Gallus gallus Cotranscriptional regulator ARB2A homolog (ARB2A)

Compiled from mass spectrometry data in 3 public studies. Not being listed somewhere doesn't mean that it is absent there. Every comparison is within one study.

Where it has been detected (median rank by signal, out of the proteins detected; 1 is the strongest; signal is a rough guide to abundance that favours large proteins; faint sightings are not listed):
- midbrain: rank 3700 of 5800 (1 study)
- DT40 cells: rank 3900 of 6100 (1 study)

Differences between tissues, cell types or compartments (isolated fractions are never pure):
- Gallus gallus embryo cells; migrasomes (collagen) vs cell body: 1.5× higher (n=3)